## NP_001157867.1 (eukaryotic translation initiation factor 3 subunit I), Gallus gallus

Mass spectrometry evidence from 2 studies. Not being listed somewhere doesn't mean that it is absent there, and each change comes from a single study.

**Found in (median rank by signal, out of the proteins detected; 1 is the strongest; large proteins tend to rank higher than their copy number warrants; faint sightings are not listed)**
• egg tooth — rank 180 of 1400 (1 study)
• upper beak epithelium — rank 200 of 1500 (1 study)
• DF-1 cells (Gallus gallus with Infectious bursal disease virus) — rank 530 of 2900 (1 study)
• DF-1 cells — rank 540 of 2800 (1 study)